Title: LOC100525572 Ig-like domain-containing protein, Sus scrofa

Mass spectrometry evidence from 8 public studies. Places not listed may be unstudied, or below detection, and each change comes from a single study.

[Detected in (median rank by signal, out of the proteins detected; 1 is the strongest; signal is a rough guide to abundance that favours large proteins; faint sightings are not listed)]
- lung	no. 540 of 2800 (2 studies, 390 to 700)
- lung	no. 1300 of 6100 (1 study)
- endometrium	no. 1700 of 5100 (1 study)
- liver	no. 2200 of 5600 (1 study)
- lung lower lobe	no. 1800 of 3200 (1 study)
- lung upper lobe	no. 1700 of 2900 (1 study)
- cecum	no. 2100 of 3500 (1 study)
- pancreas	no. 4000 of 6000 (1 study)